**S100A11 – Protein S100 in Canis lupus**

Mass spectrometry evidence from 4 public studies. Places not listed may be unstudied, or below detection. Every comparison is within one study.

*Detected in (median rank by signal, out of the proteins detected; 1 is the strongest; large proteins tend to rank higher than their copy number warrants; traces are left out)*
- mammary gland stroma: rank 50 of 160 (1 study)
- MDCK cells (Canis lupus familiaris with Influenza A virus): rank 400 of 1300 (1 study)
- SI-6 cells (Canis lupus familiaris with Influenza A virus): rank 470 of 1300 (1 study)

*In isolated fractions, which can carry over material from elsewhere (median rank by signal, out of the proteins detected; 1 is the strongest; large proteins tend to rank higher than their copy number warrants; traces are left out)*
- cerebrospinal fluid, extracellular vesicles: rank 280 of 1300 (1 study)
- cerebrospinal fluid, depleted of abundant proteins: rank 290 of 1100 (1 study)
- ileum, mucus: rank 690 of 3100 (1 study)
- cecum, mucus: rank 710 of 2700 (1 study)
- distal colon, mucus: rank 960 of 3600 (1 study)
- duodenum, mucus: rank 950 of 3300 (1 study)
- jejunum, mucus: rank 980 of 3500 (1 study)

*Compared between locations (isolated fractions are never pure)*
- SEC fraction 3 (EV-enriched) vs intact CSF [pooled cerebrospinal fluid from dogs]: 16-fold higher (n=3)
- SEC fraction 3 vs SEC fraction 4 [pooled cerebrospinal fluid from dogs]: 7.2-fold higher (n=3)